**TIF35 (Eukaryotic translation initiation factor 3 subunit G), Chaetomium thermophilum [G0S5V8]**

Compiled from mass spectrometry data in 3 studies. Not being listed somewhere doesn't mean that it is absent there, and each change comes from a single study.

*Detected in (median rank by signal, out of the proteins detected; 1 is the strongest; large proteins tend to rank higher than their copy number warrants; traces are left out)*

* cultured cells [no. 460 of 5000 (1 study)]
* mycelium [no. 590 of 3700 (1 study)]

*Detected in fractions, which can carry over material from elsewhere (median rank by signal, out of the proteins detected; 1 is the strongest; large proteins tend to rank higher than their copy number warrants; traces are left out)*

* cultured cells, high-molecular-weight SEC fractions [no. 140 of 3000 (1 study)]